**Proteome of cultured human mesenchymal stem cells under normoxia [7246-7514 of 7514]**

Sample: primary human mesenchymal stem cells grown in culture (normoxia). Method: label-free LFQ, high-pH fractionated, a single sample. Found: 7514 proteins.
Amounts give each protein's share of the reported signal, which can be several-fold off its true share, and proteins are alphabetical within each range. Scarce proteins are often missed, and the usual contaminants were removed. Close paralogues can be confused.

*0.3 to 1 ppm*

| symbol | accession | protein |
| --- | --- | --- |
| AASDH | Q4L235 | Beta-alanine-activating enzyme |
| ABCC10 | Q5T3U5 | ATP-binding cassette sub-family C member 10 |
| ABHD6 | Q9BV23 | Monoacylglycerol lipase ABHD6 |
| ACOT11 | Q8WXI4 | Acyl-coenzyme A thioesterase 11 |
| ACSM3 | Q53FZ2 | Acyl-coenzyme A synthetase ACSM3, mitochondrial |
| ACTR3B | Q9P1U1 | Actin-related protein 3B |
| AFF1 | P51825 | AF4/FMR2 family member 1 |
| AKTIP | Q9H8T0 | AKT-interacting protein |
| ALDOB | P05062 | Fructose-bisphosphate aldolase B |
| AMPH | P49418 | Amphiphysin |
| AMZ2 | Q86W34 | Archaemetzincin-2 |
| ANXA8 | P13928 | Annexin A8 |
| AP5M1 | Q9H0R1 | AP-5 complex subunit mu-1 |
| ARG2 | P78540 | Arginase-2, mitochondrial |
| ARNT2 | Q9HBZ2 | Aryl hydrocarbon receptor nuclear translocator 2 |
| ASF1B | Q9NVP2 | Histone chaperone ASF1B |
| ASRGL1 | Q7L266 | Isoaspartyl peptidase/L-asparaginase |
| ATG14 | Q6ZNE5 | Beclin 1-associated autophagy-related key regulator |
| ATG4C | Q96DT6 | Cysteine protease ATG4C |
| ATP13A2 | Q9NQ11 | Polyamine-transporting ATPase 13A2 |
| ATP6V1G2 | O95670 | V-type proton ATPase subunit G 2 |
| ATP8B2 | P98198 | Phospholipid-transporting ATPase ID |
| BBS1 | Q8NFJ9 | BBSome complex member BBS1 |
| BBS2 | Q9BXC9 | BBSome complex member BBS2 |
| BBS7 | Q8IWZ6 | BBSome complex member BBS7 |
| BCL2L2 | Q92843 | Bcl-2-like protein 2 |
| BCL3 | P20749 | B-cell lymphoma 3 protein |
| BLNK | Q8WV28 | B-cell linker protein |
| BPI | P17213 | Bactericidal permeability-increasing protein |
| BTBD19 | C9JJ37 | BTB/POZ domain-containing protein 19 |
| BTN2A1 | Q7KYR7 | Butyrophilin subfamily 2 member A1 |
| C1orf43 | Q9BWL3 | Protein C1orf43 |
| C1QB | P02746 | Complement C1q subcomponent subunit B |
| C2CD3 | Q4AC94 | C2 domain-containing protein 3 |
| C8orf88 | P0DMB2 | Uncharacterized protein C8orf88 |
| CABLES1 | Q8TDN4 | CDK5 and ABL1 enzyme substrate 1 |
| CARNMT1 | Q8N4J0 | Carnosine N-methyltransferase |
| CATSPER3 | Q86XQ3 | Cation channel sperm-associated protein 3 |
| CCDC85C | A6NKD9 | Coiled-coil domain-containing protein 85C |
| CCDC9B | Q6ZUT6 | Coiled-coil domain-containing protein 9B |
| CD14 | P08571 | Monocyte differentiation antigen CD14 |
| CD320 | Q9NPF0 | CD320 antigen |
| CD38 | P28907 | ADP-ribosyl cyclase/cyclic ADP-ribose hydrolase 1 |
| CDK10 | Q15131 | Cyclin-dependent kinase 10 |
| CDK15 | Q96Q40 | Cyclin-dependent kinase 15 |
| CIBAR1 | A1XBS5 | CBY1-interacting BAR domain-containing protein 1 |
| CLIP3 | Q96DZ5 | CAP-Gly domain-containing linker protein 3 |
| COL9A2 | Q14055 | Collagen alpha-2(IX) chain |
| COMP | P49747 | Cartilage oligomeric matrix protein |
| CPVL | Q9H3G5 | Probable serine carboxypeptidase CPVL |
| CRIM1 | Q9NZV1 | Cysteine-rich motor neuron 1 protein |
| CSPG4 | Q6UVK1 | Chondroitin sulfate proteoglycan 4 |
| CTDSP1 | Q9GZU7 | Carboxy-terminal domain RNA polymerase II polypeptide A small phosphatase 1 |
| CTNNAL1 | Q9UBT7 | Alpha-catulin |
| CTSF | Q9UBX1 | Cathepsin F |
| DCX | O43602 | Neuronal migration protein doublecortin |
| DHDDS | Q86SQ9 | Dehydrodolichyl diphosphate synthase complex subunit DHDDS |
| DLK1 | P80370 | Protein delta homolog 1 |
| DNAJC14 | Q6Y2X3 | DnaJ homolog subfamily C member 14 |
| DNAJC6 | O75061 | Auxilin |
| DNTT | P04053 | DNA nucleotidylexotransferase |
| DTX3 | Q8N9I9 | Probable E3 ubiquitin-protein ligase DTX3 |
| DUSP1 | P28562 | Dual specificity protein phosphatase 1 |
| DUSP14 | O95147 | Dual specificity protein phosphatase 14 |
| DUSP22 | Q9NRW4 | Dual specificity protein phosphatase 22 |
| DYNC2LI1 | Q8TCX1 | Cytoplasmic dynein 2 light intermediate chain 1 |
| DYSF | O75923 | Dysferlin |
| E2F3 | O00716 | Transcription factor E2F3 |
| ERO1B | Q86YB8 | ERO1-like protein beta |
| EXO5 | Q9H790 | Exonuclease V |
| FAM20C | Q8IXL6 | Extracellular serine/threonine protein kinase FAM20C |
| FAM219B | Q5XKK7 | Protein FAM219B |
| FGR | P09769 | Tyrosine-protein kinase Fgr |
| FOXC1 | Q12948 | Forkhead box protein C1 |
| FSD1 | Q9BTV5 | Fibronectin type III and SPRY domain-containing protein 1 |
| FUOM | A2VDF0 | Fucose mutarotase |
| FXN | Q16595 | Frataxin, mitochondrial |
| G6PC3 | Q9BUM1 | Glucose-6-phosphatase 3 |
| GALC | P54803 | Galactocerebrosidase |
| GAP43 | P17677 | Neuromodulin |
| GAS2L1 | Q99501 | GAS2-like protein 1 |
| GCA | P28676 | Grancalcin |
| GLCCI1 | Q86VQ1 | Glucocorticoid-induced transcript 1 protein |
| GP1BB | P13224 | Platelet glycoprotein Ib beta chain |
| GP5 | P40197 | Platelet glycoprotein V |
| GPLD1 | P80108 | Phosphatidylinositol-glycan-specific phospholipase D |
| GPN2 | Q9H9Y4 | GPN-loop GTPase 2 |
| GRAMD1B | Q3KR37 | Protein Aster-B |
| GTF2H5 | Q6ZYL4 | General transcription factor IIH subunit 5 |
| GUCY1B1 | Q02153 | Guanylate cyclase soluble subunit beta-1 |
| GUSB | P08236 | Beta-glucuronidase |
| GZMA | P12544 | Granzyme A |
| GZMH | P20718 | Granzyme H |
| HABP4 | Q5JVS0 | Intracellular hyaluronan-binding protein 4 |
| HBG1 | P69891 | Hemoglobin subunit gamma-1 |
| HBP1 | O60381 | HMG box-containing protein 1 |
| HFE | Q30201 | Hereditary hemochromatosis protein |
| HOXA10 | P31260 | Homeobox protein Hox-A10 |
| ID1 | P41134 | DNA-binding protein inhibitor ID-1 |
| IFITM3 | Q01628 | Interferon-induced transmembrane protein 3 |
| IFT43 | Q96FT9 | Intraflagellar transport protein 43 homolog |
| IGF2 | P01344 | Insulin-like growth factor 2 |
| IGLL1 | P15814 | Immunoglobulin lambda-like polypeptide 1 |
| INTS15 | Q96N11 | Integrator complex subunit 15 |
| IPMK | Q8NFU5 | Inositol polyphosphate multikinase |
| ITFG1 | Q8TB96 | T-cell immunomodulatory protein |
| ITGB8 | P26012 | Integrin beta-8 |
| KCNK2 | O95069 | Potassium channel subfamily K member 2 |
| KCTD2 | Q14681 | BTB/POZ domain-containing protein KCTD2 |
| KIAA0319L | Q8IZA0 | Dyslexia-associated protein KIAA0319-like protein |
| KYNU | Q16719 | Kynureninase |
| LPCAT3 | Q6P1A2 | Lysophospholipid acyltransferase 5 |
| LZTR1 | Q8N653 | Leucine-zipper-like transcriptional regulator 1 |
| MAML2 | Q8IZL2 | Mastermind-like protein 2 |
| MAPK11 | Q15759 | Mitogen-activated protein kinase 11 |
| MEF2A | Q02078 | Myocyte-specific enhancer factor 2A |
| MEGF8 | Q7Z7M0 | Multiple epidermal growth factor-like domains protein 8 |
| MIER3 | Q7Z3K6 | Mesoderm induction early response protein 3 |
| MMP8 | P22894 | Neutrophil collagenase |
| MOCOS | Q96EN8 | Molybdenum cofactor sulfurase |
| MPC2 | O95563 | Mitochondrial pyruvate carrier 2 |
| MPV17 | P39210 | Mitochondrial inner membrane protein Mpv17 |
| MTARC2 | Q969Z3 | Mitochondrial amidoxime reducing component 2 |
| MZT2B | Q6NZ67 | Mitotic-spindle organizing protein 2B |
| NAT9 | Q9BTE0 | Alpha/beta-tubulin-N-acetyltransferase 9 |
| NEBL | O76041 | Nebulette |
| NEIL2 | Q969S2 | Endonuclease 8-like 2 |
| NFASC | O94856 | Neurofascin |
| NFATC2 | Q13469 | Nuclear factor of activated T-cells, cytoplasmic 2 |
| NFIB | O00712 | Nuclear factor 1 B-type |
| NHS | Q6T4R5 | Actin remodeling regulator NHS |
| NIPSNAP3A | Q9UFN0 | Protein NipSnap homolog 3A |
| NPRL3 | Q12980 | GATOR1 complex protein NPRL3 |
| NRG1 | Q02297 | Pro-neuregulin-1, membrane-bound isoform |
| NXT1 | Q9UKK6 | NTF2-related export protein 1 |
| OPHN1 | O60890 | Oligophrenin-1 |
| P2RX4 | Q99571 | P2X purinoceptor 4 |
| PADI4 | Q9UM07 | Protein-arginine deiminase type-4 |
| PALS1 | Q8N3R9 | Protein PALS1 |
| PARVG | Q9HBI0 | Gamma-parvin |
| PCBD1 | P61457 | Pterin-4-alpha-carbinolamine dehydratase |
| PCYT1B | Q9Y5K3 | Choline-phosphate cytidylyltransferase B |
| PDCD1LG2 | Q9BQ51 | Programmed cell death 1 ligand 2 |
| PDK3 | Q15120 | [Pyruvate dehydrogenase (acetyl-transferring)] kinase isozyme 3, mitochondrial |
| PDZRN3 | Q9UPQ7 | E3 ubiquitin-protein ligase PDZRN3 |
| PER1 | O15534 | Period circadian protein homolog 1 |
| PF4V1 | P10720 | Platelet factor 4 variant |
| PGBD3 | Q8N328 | PiggyBac transposable element-derived protein 3 |
| PGS1 | Q32NB8 | CDP-diacylglycerol--glycerol-3-phosphate 3-phosphatidyltransferase, mitochondrial |
| PIGU | Q9H490 | GPI-anchor transamidase component PIGU |
| PIGX | Q8TBF5 | GPI alpha-1,4-mannosyltransferase I, stabilizing subunit |
| PJA1 | Q8NG27 | E3 ubiquitin-protein ligase Praja-1 |
| PKNOX1 | P55347 | Homeobox protein PKNOX1 |
| PLEKHJ1 | Q9NW61 | Pleckstrin homology domain-containing family J member 1 |
| POLD4 | Q9HCU8 | DNA polymerase delta subunit 4 |
| POLG2 | Q9UHN1 | DNA polymerase subunit gamma-2 |
| PRG2 | P13727 | Bone marrow proteoglycan |
| PRR3 | P79522 | Proline-rich protein 3 |
| PRSS23 | O95084 | Serine protease 23 |
| PRSS57 | Q6UWY2 | Serine protease 57 |
| PTPRF | P10586 | Receptor-type tyrosine-protein phosphatase F |
| PXDC1 | Q5TGL8 | PX domain-containing protein 1 |
| PYHIN1 | Q6K0P9 | Pyrin and HIN domain-containing protein 1 |
| RAB11FIP2 | Q7L804 | Rab11 family-interacting protein 2 |
| RAB7B | Q96AH8 | Ras-related protein Rab-7b |
| RER1 | O15258 | Protein RER1 |
| RHOF | Q9HBH0 | Rho-related GTP-binding protein RhoF |
| RNF10 | Q8N5U6 | E3 ubiquitin-protein ligase RNF10 |
| RNF11 | Q9Y3C5 | RING finger protein 11 |
| RWDD2B | P57060 | RWD domain-containing protein 2B |
| SARDH | Q9UL12 | Sarcosine dehydrogenase, mitochondrial |
| SATB2 | Q9UPW6 | DNA-binding protein SATB2 |
| SCAI | Q8N9R8 | Protein SCAI |
| SCART1 | Q4G0T1 | Scavenger receptor cysteine-rich domain-containing protein SCART1 |
| SELENOT | P62341 | Thioredoxin reductase-like selenoprotein T |
| SELP | P16109 | P-selectin |
| SEMA4A | Q9H3S1 | Semaphorin-4A |
| SERPINC1 | P01008 | Antithrombin-III |
| SHROOM1 | Q2M3G4 | Protein Shroom1 |
| SLC25A15 | Q9Y619 | Mitochondrial ornithine transporter 1 |
| SLC29A3 | Q9BZD2 | Equilibrative nucleoside transporter 3 |
| SLC30A6 | Q6NXT4 | Zinc transporter 6 |
| SLC35F5 | Q8WV83 | Solute carrier family 35 member F5 |
| SLC4A1 | P02730 | Band 3 anion transport protein |
| SPHK1 | Q9NYA1 | Sphingosine kinase 1 |
| SPRED1 | Q7Z699 | Sprouty-related, EVH1 domain-containing protein 1 |
| ST3GAL4 | Q11206 | CMP-N-acetylneuraminate-beta-galactosamide-alpha-2,3-sialyltransferase 4 |
| STARD3NL | O95772 | STARD3 N-terminal-like protein |
| STARD5 | Q9NSY2 | StAR-related lipid transfer protein 5 |
| STX11 | O75558 | Syntaxin-11 |
| SYPL1 | Q16563 | Synaptophysin-like protein 1 |
| TCTN3 | Q6NUS6 | Tectonic-3 |
| TEDC2 | Q7L2K0 | Tubulin epsilon and delta complex protein 2 |
| TGDS | O95455 | dTDP-D-glucose 4,6-dehydratase |
| TIGD2 | Q4W5G0 | Tigger transposable element-derived protein 2 |
| TKTL1 | P51854 | Transketolase-like protein 1 |
| TLR3 | O15455 | Toll-like receptor 3 |
| TMEM39A | Q9NV64 | Transmembrane protein 39A |
| TMEM65 | Q6PI78 | Transmembrane protein 65 |
| TNFAIP8L3 | Q5GJ75 | Tumor necrosis factor alpha-induced protein 8-like protein 3 |
| TNFRSF11B | O00300 | Tumor necrosis factor receptor superfamily member 11B |
| TNKS | O95271 | Poly [ADP-ribose] polymerase tankyrase-1 |
| TNRC6C | Q9HCJ0 | Trinucleotide repeat-containing gene 6C protein |
| TPCN1 | Q9ULQ1 | Two pore channel protein 1 |
| TPSAB1/TPSB2 | Q15661 | Tryptase alpha/beta-1 |
| TRERF1 | Q96PN7 | Transcriptional-regulating factor 1 |
| TRIM2 | Q9C040 | Tripartite motif-containing protein 2 |
| TRIM74/TRIM73 | Q86UV6 | Tripartite motif-containing protein 74 |
| TTK | P33981 | Dual specificity protein kinase TTK |
| TUBA8 | Q9NY65 | Tubulin alpha-8 chain |
| UBE2J2 | Q8N2K1 | Ubiquitin-conjugating enzyme E2 J2 |
| UBXN8 | O00124 | UBX domain-containing protein 8 |
| UCK1 | Q9HA47 | Uridine-cytidine kinase 1 |
| USP46 | P62068 | Ubiquitin carboxyl-terminal hydrolase 46 |
| VCAM1 | P19320 | Vascular cell adhesion protein 1 |
| VEGFC | P49767 | Vascular endothelial growth factor C |
| WASF3 | Q9UPY6 | Actin-binding protein WASF3 |
| WTIP | A6NIX2 | Wilms tumor protein 1-interacting protein |
| WWC3 | Q9ULE0 | Protein WWC3 |
| ZBTB10 | Q96DT7 | Zinc finger and BTB domain-containing protein 10 |
| ZCCHC10 | Q8TBK6 | Zinc finger CCHC domain-containing protein 10 |
| ZDHHC6 | Q9H6R6 | Palmitoyltransferase ZDHHC6 |
| ZFP36 | P26651 | mRNA decay activator protein ZFP36 |
| ZNF462 | Q96JM2 | Zinc finger protein 462 |
| ZNF532 | Q9HCE3 | Zinc finger protein 532 |
| ZNF597 | Q96LX8 | Zinc finger protein 597 |

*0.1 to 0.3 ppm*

| gene | accession | description |
| --- | --- | --- |
| ADSS1 | Q8N142 | Adenylosuccinate synthetase isozyme 1 |
| APCDD1L | Q8NCL9 | Protein APCDD1-like |
| BCDIN3D | Q7Z5W3 | RNA 5'-monophosphate methyltransferase |
| C1R | P00736 | Complement C1r subcomponent |
| CLTCL1 | P53675 | Clathrin heavy chain 2 |
| CRMP1 | Q14194 | Dihydropyrimidinase-related protein 1 |
| CYREN | Q9BWK5 | Cell cycle regulator of non-homologous end joining |
| E2F1 | Q01094 | Transcription factor E2F1 |
| ERBB2 | P04626 | Receptor tyrosine-protein kinase erbB-2 |
| ESRRA | P11474 | Steroid hormone receptor ERR1 |
| FAM83G | A6ND36 | Protein FAM83G |
| GATA6 | Q92908 | Transcription factor GATA-6 |
| GNAT1 | P11488 | Guanine nucleotide-binding protein G(t) subunit alpha-1 |
| HPGD | P15428 | 15-hydroxyprostaglandin dehydrogenase [NAD(+)] |
| HSPA12A | O43301 | Heat shock 70 kDa protein 12A |
| HSPB7 | Q9UBY9 | Heat shock protein beta-7 |
| ICA1L | Q8NDH6 | Islet cell autoantigen 1-like protein |
| IGLV3-19 | P01714 | Immunoglobulin lambda variable 3-19 |
| IL10RB | Q08334 | Interleukin-10 receptor subunit beta |
| LILRA3 | Q8N6C8 | Leukocyte immunoglobulin-like receptor subfamily A member 3 |
| MEGF9 | Q9H1U4 | Multiple epidermal growth factor-like domains protein 9 |
| NGEF | Q8N5V2 | Ephexin-1 |
| PHLDA1 | Q8WV24 | Pleckstrin homology-like domain family A member 1 |
| RIMS3 | Q9UJD0 | Regulating synaptic membrane exocytosis protein 3 |
| RNASE2 | P10153 | Non-secretory ribonuclease |
| S100B | P04271 | Protein S100-B |
| SERPINB10 | P48595 | Serpin B10 |
| SLC1A2 | P43004 | Excitatory amino acid transporter 2 |
| SLC7A14 | Q8TBB6 | Solute carrier family 7 member 14 |
| TENM3 | Q9P273 | Teneurin-3 |
| VAT1L | Q9HCJ6 | Synaptic vesicle membrane protein VAT-1 homolog-like |
| VWF | P04275 | von Willebrand factor |
| ZNF160 | Q9HCG1 | Zinc finger protein 160 |

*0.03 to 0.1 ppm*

| id | protein id | protein name |
| --- | --- | --- |
| AKR7A3 | O95154 | Aldo-keto reductase family 7 member A3 |
| KIF1A | Q12756 | Kinesin-like protein KIF1A |
| KLHDC10 | Q6PID8 | Kelch domain-containing protein 10 |
| LNX2 | Q8N448 | Ligand of Numb protein X 2 |
| M0R1G4 | M0R1G4 | Uncharacterized protein ENSP00000471857 |
| NIPA1 | Q7RTP0 | Magnesium transporter NIPA1 |
| NIPA2 | Q8N8Q9 | Magnesium transporter NIPA2 |
| PDE11A | Q9HCR9 | Dual 3',5'-cyclic-AMP and -GMP phosphodiesterase 11A |
| RIMKLB | Q9ULI2 | Beta-citrylglutamate synthase B |

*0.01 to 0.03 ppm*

| gene | protein id | name |
| --- | --- | --- |
| TEK | Q02763 | Angiopoietin-1 receptor |